**TGGT1_281900 (SET domain containing lysine methyltransferase KMTox) in Toxoplasma gondii**

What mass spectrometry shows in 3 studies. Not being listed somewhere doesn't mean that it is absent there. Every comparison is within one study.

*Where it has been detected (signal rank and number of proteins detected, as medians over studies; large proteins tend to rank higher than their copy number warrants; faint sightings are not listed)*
* tachyzoites — rank 3200 of 4800 (2 studies, 2900 to 3400)

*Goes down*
* Toxoplasma gondii GT1 tachyzoites purified from infected human foreskin fibroblast cultures; iron depletion (deferoxamine) vs control: 7.5-fold (n=3)
* Toxoplasma gondii tachyzoites (RH dKU80 background) complemented with TgPRO, grown in human fibroblasts and isolated; 1% oxygen vs 21% oxygen, in parasites with wild-type TgPRO: 1.4-fold (n=3)